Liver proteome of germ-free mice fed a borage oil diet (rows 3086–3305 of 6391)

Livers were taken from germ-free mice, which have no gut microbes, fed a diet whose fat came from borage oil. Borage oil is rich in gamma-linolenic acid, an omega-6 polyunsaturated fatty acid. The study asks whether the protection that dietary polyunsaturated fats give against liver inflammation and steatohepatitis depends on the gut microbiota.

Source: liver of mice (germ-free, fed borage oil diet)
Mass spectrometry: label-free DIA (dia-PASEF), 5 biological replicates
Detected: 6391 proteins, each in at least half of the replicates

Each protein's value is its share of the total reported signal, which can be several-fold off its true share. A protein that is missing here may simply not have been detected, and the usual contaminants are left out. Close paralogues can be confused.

Rbm22 (Pre-mRNA-splicing factor RBM22): 15 ppm; Col4a1 (Collagen alpha-1(IV) chain): 15 ppm; Srrm2 (Serine/arginine repetitive matrix protein 2): 15 ppm; Zc3h11a (Zinc finger CCCH domain-containing protein 11A): 15 ppm; Phldb2 (Pleckstrin homology-like domain family B member 2): 15 ppm; Mcu (Calcium uniporter protein, mitochondrial): 15 ppm; Wdr48 (WD repeat-containing protein 48): 15 ppm; Atpaf2 (ATP synthase mitochondrial F1 complex assembly factor 2): 15 ppm; Smarce1 (SWI/SNF-related matrix-associated actin-dependent regulator of chromatin subfamily E member 1): 15 ppm; Naa15 (N-alpha-acetyltransferase 15, NatA auxiliary subunit): 15 ppm; Lmf1 (Lipase maturation factor 1): 15 ppm; Atxn2l (Ataxin-2-like protein): 15 ppm; Rab17 (Ras-related protein Rab-17): 15 ppm; Rap2c (Ras-related protein Rap-2c): 15 ppm; Pdcl3 (Phosducin-like protein 3): 15 ppm; B3gat3 (Galactosylgalactosylxylosylprotein 3-beta-glucuronosyltransferase 3): 15 ppm; Srsf2 (Serine/arginine-rich splicing factor 2): 15 ppm; Cstf2 (Cleavage stimulation factor subunit 2): 15 ppm; Lias (Lipoyl synthase, mitochondrial): 15 ppm; Ago2 (Protein argonaute-2): 15 ppm.
Nt5dc1 (5'-nucleotidase domain-containing protein 1): 15 ppm; Slc39a14 (Metal cation symporter ZIP14): 15 ppm; Hk1 (Hexokinase-1): 15 ppm; Gatb (Glutamyl-tRNA(Gln) amidotransferase subunit B, mitochondrial): 15 ppm; Ppp3r1 (Calcineurin subunit B type 1): 15 ppm; Ppp1r10 (Serine/threonine-protein phosphatase 1 regulatory subunit 10): 15 ppm; Dtd1 (D-aminoacyl-tRNA deacylase 1): 15 ppm; Ramac (RNA guanine-N7 methyltransferase activating subunit): 15 ppm; Nars2 (Asparaginyl-tRNA synthetase): 15 ppm; Arf4 (ADP-ribosylation factor 4): 15 ppm; Sltm (SAFB-like transcription modulator): 15 ppm; Ppm1f (Protein phosphatase 1F): 15 ppm; Tmem30a (Cell cycle control protein 50A): 15 ppm; Hook2 (Protein Hook homolog 2): 15 ppm; Rnf141 (RING finger protein 141): 15 ppm; Mettl9 (Protein-L-histidine N-pros-methyltransferase): 15 ppm; Ggt5 (Glutathione hydrolase 5 proenzyme): 15 ppm; Uck1 (Uridine-cytidine kinase 1): 15 ppm; Ptgr1 (Prostaglandin reductase 1): 15 ppm; Golga3 (Golgin subfamily A member 3): 15 ppm.
Tox4 (TOX high mobility group box family member 4): 15 ppm; Smap2 (Stromal membrane-associated protein 2): 15 ppm; Cib1 (Calcium and integrin-binding protein 1): 15 ppm; Thoc2 (THO complex subunit 2): 15 ppm; Lamc1 (Laminin subunit gamma-1): 15 ppm; Htra2 (Serine protease HTRA2, mitochondrial): 15 ppm; Tmsb10 (Thymosin beta-10): 15 ppm; Mlst8 (Target of rapamycin complex subunit LST8): 15 ppm; Acot9 (Acyl-coenzyme A thioesterase 9, mitochondrial): 15 ppm; Rps6ka3 (Ribosomal protein S6 kinase alpha-3): 15 ppm; Hcfc1 (Host cell factor 1): 15 ppm; Slc25a23 (Mitochondrial adenyl nucleotide antiporter SLC25A23): 15 ppm; Serpind1 (Heparin cofactor 2): 15 ppm; Ngp (Neutrophilic granule protein): 15 ppm; Mea1 (Male-enhanced antigen 1): 15 ppm; Vasp (Vasodilator-stimulated phosphoprotein): 15 ppm; Raly (RNA-binding protein Raly): 15 ppm; Cstf1 (Cleavage stimulation factor subunit 1): 15 ppm; Mindy3 (Ubiquitin carboxyl-terminal hydrolase MINDY-3): 15 ppm; Nt5c3a (Cytosolic 5'-nucleotidase 3A): 15 ppm.
Col4a2 (Collagen alpha-2(IV) chain): 15 ppm; Ncln (BOS complex subunit NCLN): 14 ppm; Ppp2r5e (Serine/threonine-protein phosphatase 2A 56 kDa regulatory subunit epsilon isoform): 14 ppm; Sf3b5 (Splicing factor 3B subunit 5): 14 ppm; Cd82 (CD82 antigen): 14 ppm; Gfpt1 (Glutamine--fructose-6-phosphate aminotransferase [isomerizing] 1): 14 ppm; Tubgcp2 (Gamma-tubulin complex component 2): 14 ppm; Shfl (Shiftless antiviral inhibitor of ribosomal frameshifting protein homolog): 14 ppm; Znrf2 (E3 ubiquitin-protein ligase ZNRF2): 14 ppm; Hdac2 (Histone deacetylase 2): 14 ppm; Coq10b (Coenzyme Q-binding protein COQ10 homolog B, mitochondrial): 14 ppm; Znfx1 (NFX1-type zinc finger-containing protein 1): 14 ppm; Alkbh3 (Alpha-ketoglutarate-dependent dioxygenase alkB homolog 3): 14 ppm; Rmnd1 (Required for meiotic nuclear division protein 1 homolog): 14 ppm; Dhrs7b (Dehydrogenase/reductase SDR family member 7B): 14 ppm; Eif4ebp2 (Eukaryotic translation initiation factor 4E-binding protein 2): 14 ppm; Camk2g (Calcium/calmodulin-dependent protein kinase type II subunit gamma): 14 ppm; Elovl2 (Very long chain fatty acid elongase 2): 14 ppm; Emc4 (ER membrane protein complex subunit 4): 14 ppm; Lin7c (Protein lin-7 homolog C): 14 ppm.
Kptn (KICSTOR complex protein kaptin): 14 ppm; Rab31 (Ras-related protein Rab-31): 14 ppm; Lamtor1 (Ragulator complex protein LAMTOR1): 14 ppm; Sec16a (Protein transport protein Sec16A): 14 ppm; Smap1 (Stromal membrane-associated protein 1): 14 ppm; Washc4 (WASH complex subunit 4): 14 ppm; Mrps10 (Small ribosomal subunit protein uS10m): 14 ppm; Marf1 (Meiosis regulator and mRNA stability factor 1): 14 ppm; Vps51 (Vacuolar protein sorting-associated protein 51 homolog): 14 ppm; Otulin (Ubiquitin thioesterase otulin): 14 ppm; Cwf19l1 (CWF19-like protein 1): 14 ppm; Asap1 (Arf-GAP with SH3 domain, ANK repeat and PH domain-containing protein 1): 14 ppm; Mrpl48 (Large ribosomal subunit protein mL48): 14 ppm; Hip1r (Huntingtin-interacting protein 1-related protein): 14 ppm; Arfgap1 (ADP-ribosylation factor GTPase-activating protein 1): 14 ppm; Pin1 (Peptidyl-prolyl cis-trans isomerase NIMA-interacting 1): 14 ppm; Snf8 (Vacuolar-sorting protein SNF8): 14 ppm; Luc7l3 (Luc7-like protein 3): 14 ppm; Ube3c (Ubiquitin-protein ligase E3C): 14 ppm; Gltpd2 (Glycolipid transfer protein domain-containing protein 2): 14 ppm.
Dnajc28 (DnaJ homolog subfamily C member 28): 14 ppm; Numb (Protein numb homolog): 14 ppm; Wdr45b (WD repeat domain phosphoinositide-interacting protein 3): 14 ppm; Nop10 (H/ACA ribonucleoprotein complex subunit 3): 14 ppm; Ctif (CBP80/20-dependent translation initiation factor): 14 ppm; Shc1 (SHC-transforming protein 1): 14 ppm; Tmem120a (Transmembrane protein 120A): 14 ppm; Usp8 (Ubiquitin carboxyl-terminal hydrolase 8): 14 ppm; Bles03 (UPF0696 protein C11orf68 homolog): 14 ppm; Fam3a (Protein FAM3A): 14 ppm; Znf330 (Zinc finger protein 330): 14 ppm; Clptm1 (Putative lipid scramblase CLPTM1): 14 ppm; Sigmar1 (Sigma non-opioid intracellular receptor 1): 14 ppm; Rreb1 (Ras-responsive element-binding protein 1): 14 ppm; Prkd3 (Serine/threonine-protein kinase D3): 14 ppm; Pex14 (Peroxisomal membrane protein PEX14): 14 ppm; Sugp1 (SURP and G-patch domain-containing protein 1): 14 ppm; Dctn4 (Dynactin subunit 4): 14 ppm; Rbm3 (RNA-binding protein 3): 14 ppm; Rheb (GTP-binding protein Rheb): 14 ppm.
Mydgf (Myeloid-derived growth factor): 14 ppm; Fto (Alpha-ketoglutarate-dependent dioxygenase FTO): 14 ppm; Golim4 (Golgi integral membrane protein 4): 14 ppm; Aagab (Alpha- and gamma-adaptin-binding protein p34): 14 ppm; Pla2g15 (Lysosomal phospholipase A and acyltransferase): 14 ppm; Dctpp1 (dCTP pyrophosphatase 1): 14 ppm; Cdc40 (Pre-mRNA-processing factor 17): 14 ppm; Appl2 (DCC-interacting protein 13-beta): 14 ppm; Pak1ip1 (p21-activated protein kinase-interacting protein 1): 14 ppm; Osbpl11 (Oxysterol-binding protein-related protein 11): 14 ppm; Sgk3 (Serine/threonine-protein kinase Sgk3): 14 ppm; Sumf2 (Inactive C-alpha-formylglycine-generating enzyme 2): 14 ppm; Rbm4b (RNA-binding protein 4B): 14 ppm; Nadsyn1 (Glutamine-dependent NAD(+) synthetase): 14 ppm; Scaf8 (SR-related and CTD-associated factor 8): 14 ppm; Proz (Vitamin K-dependent protein Z): 14 ppm; Commd8 (COMM domain-containing protein 8): 14 ppm; Hsbp1 (Heat shock factor-binding protein 1): 14 ppm; Rpia (Ribose-5-phosphate isomerase): 14 ppm; Abhd5 (1-acylglycerol-3-phosphate O-acyltransferase ABHD5): 14 ppm.
Susd2 (Sushi domain-containing protein 2): 14 ppm; Tspan4 (Tetraspanin-4): 14 ppm; Chid1 (Chitinase domain-containing protein 1): 14 ppm; Spcs3 (Signal peptidase complex subunit 3): 14 ppm; Rabif (Guanine nucleotide exchange factor MSS4): 14 ppm; Tagln (Transgelin): 14 ppm; Sfxn3 (Sideroflexin-3): 14 ppm; Svil (Supervillin): 14 ppm; Siae (Sialate O-acetylesterase): 14 ppm; Ube2a (Ubiquitin-conjugating enzyme E2 A): 14 ppm; Cactin (Splicing factor Cactin): 14 ppm; Maoa (Amine oxidase [flavin-containing] A): 14 ppm; Glg1 (Golgi apparatus protein 1): 14 ppm; Ankrd17 (Ankyrin repeat domain-containing protein 17): 14 ppm; Rcc1l (RCC1-like G exchanging factor-like protein): 14 ppm; Srpk1 (SRSF protein kinase 1): 14 ppm; Ndufaf4 (NADH dehydrogenase [ubiquinone] 1 alpha subcomplex assembly factor 4): 14 ppm; Khdc4 (KH homology domain-containing protein 4): 14 ppm; Vps53 (Vacuolar protein sorting-associated protein 53 homolog): 14 ppm; Dph5 (Diphthine methyl ester synthase): 14 ppm.
Ncf1 (Neutrophil cytosol factor 1): 14 ppm; Pithd1 (PITH domain-containing protein 1): 14 ppm; Wipi2 (WD repeat domain phosphoinositide-interacting protein 2): 14 ppm; D2hgdh (D-2-hydroxyglutarate dehydrogenase, mitochondrial): 14 ppm; Tgfb1i1 (Transforming growth factor beta-1-induced transcript 1 protein): 14 ppm; Serpinb6 (Serpin B6): 14 ppm; Rab11fip1 (Rab11 family-interacting protein 1): 14 ppm; Gnpda1 (Glucosamine-6-phosphate deaminase 1): 14 ppm; Efr3a (Protein EFR3 homolog A): 14 ppm; Tars2 (Threonine--tRNA ligase, mitochondrial): 14 ppm; Ciao2a (Cytosolic iron-sulfur assembly component 2A): 14 ppm; Mtfmt (Methionyl-tRNA formyltransferase, mitochondrial): 14 ppm; Nup50 (Nuclear pore complex protein Nup50): 14 ppm; Trmt6 (tRNA (adenine(58)-N(1))-methyltransferase non-catalytic subunit TRM6): 14 ppm; Psmd10 (26S proteasome non-ATPase regulatory subunit 10): 14 ppm; Lsr (Lipolysis-stimulated lipoprotein receptor): 14 ppm; Mmgt1 (ER membrane protein complex subunit 5): 13 ppm; Cyrib (CYFIP-related Rac1 interactor B): 13 ppm; Lss (Lanosterol synthase): 13 ppm; Ubl5 (Ubiquitin-like protein 5): 13 ppm.
Mpp7 (MAGUK p55 subfamily member 7): 13 ppm; Ctbs (Di-N-acetylchitobiase): 13 ppm; Krt19 (Keratin, type I cytoskeletal 19): 13 ppm; Itga3 (Integrin alpha-3): 13 ppm; Dhx36 (ATP-dependent DNA/RNA helicase DHX36): 13 ppm; Pbdc1 (Protein PBDC1): 13 ppm; Ctso (Cathepsin O): 13 ppm; Psd3 (PH and SEC7 domain-containing protein 3): 13 ppm; P2rx4 (P2X purinoceptor 4): 13 ppm; Triap1 (TP53-regulated inhibitor of apoptosis 1): 13 ppm; Pusl1 (tRNA pseudouridine synthase-like 1): 13 ppm; Rnps1 (RNA-binding protein with serine-rich domain 1): 13 ppm; Frg1 (Protein FRG1): 13 ppm; Homer1 (Homer protein homolog 1): 13 ppm, detected in 4 of 5; Fbxw8 (F-box/WD repeat-containing protein 8): 13 ppm; Ada (Adenosine deaminase): 13 ppm; Son (Protein SON): 13 ppm; Man1a1 (Mannosyl-oligosaccharide 1,2-alpha-mannosidase IA): 13 ppm; Wasl (Actin nucleation-promoting factor WASL): 13 ppm; Trmt61a (tRNA (adenine(58)-N(1))-methyltransferase catalytic subunit TRMT61A): 13 ppm.
Ivns1abp (Influenza virus NS1A-binding protein homolog): 13 ppm; Reep3 (Receptor expression-enhancing protein 3): 13 ppm; Cox19 (Cytochrome c oxidase assembly protein COX19): 13 ppm; Dmac1 (Distal membrane-arm assembly complex protein 1): 13 ppm; Dnajc10 (DnaJ homolog subfamily C member 10): 13 ppm; Pxk (PX domain-containing protein kinase-like protein): 13 ppm; Ap3s1 (AP-3 complex subunit sigma-1): 13 ppm; Polr2b (DNA-directed RNA polymerase II subunit RPB2): 13 ppm; Ccdc9 (Coiled-coil domain-containing protein 9): 13 ppm; Prox1 (Prospero homeobox protein 1): 13 ppm; Gtpbp1 (GTP-binding protein 1): 13 ppm; Nup43 (Nucleoporin Nup43): 13 ppm; Vps33a (Vacuolar protein sorting-associated protein 33A): 13 ppm; Serpina6 (Corticosteroid-binding globulin): 13 ppm; Pld3 (5'-3' exonuclease PLD3): 13 ppm; Itih3 (Inter-alpha-trypsin inhibitor heavy chain H3): 13 ppm; Tppp (Tubulin polymerization-promoting protein): 13 ppm; Ikbkg (NF-kappa-B essential modulator): 13 ppm; Fcn1 (Ficolin-1): 13 ppm; Ifi30 (Gamma-interferon-inducible lysosomal thiol reductase): 13 ppm.